## Chrac-14 DNA polymerase epsilon subunit 3, Drosophila melanogaster [Q9V444]

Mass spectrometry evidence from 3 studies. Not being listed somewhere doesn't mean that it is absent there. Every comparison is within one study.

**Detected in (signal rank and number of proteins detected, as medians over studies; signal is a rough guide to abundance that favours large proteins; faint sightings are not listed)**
  preblastoderm embryo extract; no. 730 of 2500 (1 study)
  S2R+ cells; no. 2500 of 4200 (1 study)

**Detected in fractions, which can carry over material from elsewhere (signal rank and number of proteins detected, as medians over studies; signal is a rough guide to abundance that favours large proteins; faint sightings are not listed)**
  embryo, nucleus; no. 230 of 3600 (1 study)